== At4g18970 GDSL esterase/lipase At4g18970, Arabidopsis thaliana ==

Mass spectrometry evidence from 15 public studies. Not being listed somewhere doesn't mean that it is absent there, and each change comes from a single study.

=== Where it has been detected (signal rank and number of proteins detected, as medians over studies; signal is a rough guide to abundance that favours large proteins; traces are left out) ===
leaf: no. 1800 of 4300 (1 study)
whole plant: no. 3100 of 8500 (2 studies, 1900 to 4400)
seedling: no. 2600 of 5400 (7 studies, 240 to 2900)
seed: no. 4100 of 7800 (1 study)

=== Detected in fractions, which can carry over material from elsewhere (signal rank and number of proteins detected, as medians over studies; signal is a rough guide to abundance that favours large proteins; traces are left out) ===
hypocotyl, cytosol: no. 110 of 2900 (1 study)
rosette, apoplast: no. 200 of 820 (1 study)
leaf apoplast, apoplastic fluid: no. 400 of 1800 (1 study)
leaf apoplast, apoplastic fluid (Arabidopsis thaliana with Albugo candida): no. 520 of 2000 (1 study)

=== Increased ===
seeds of Arabidopsis thaliana Col-0; 72 h vs 48 h after imbibition: 5x (n=3)
Arabidopsis thaliana plants; nitrogen starvation vs control with nitrogen, in atg5 knockout: 2x (n=4)

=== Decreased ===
apoplastic cell wall-associated proteins extracted with CaCl2 from rosettes of Arabidopsis thaliana accession Col-0; cold acclimation vs non-acclimated: 2x (n=4)
whole seedlings of Arabidopsis thaliana Col-0 grown 3 days in the dark; 12 h white light vs 0 h (etiolated): 1.6x (n=3)
whole seedlings of Arabidopsis thaliana Col-0 grown 3 days in the dark; 24 h white light vs 0 h (etiolated): 2.3x (n=3)
whole seedlings of Arabidopsis thaliana Col-0 grown 3 days in the dark; 48 h white light vs 0 h (etiolated): 2.4x (n=3)
whole seedlings of Arabidopsis thaliana Col-0 grown 3 days in the dark; 72 h white light vs 0 h (etiolated): 4.3x (n=3)
whole seedlings of Arabidopsis thaliana Col-0 grown 3 days in the dark; 96 h white light vs 0 h (etiolated): 5.1x (n=3)
seedlings of Arabidopsis thaliana Col-0; 150 mM NaCl for 2 days vs untreated, in Col-0: 2x (n=3)
Arabidopsis thaliana plants; carbon starvation vs control with carbon, in atg7 knockout: 2.8x (n=4)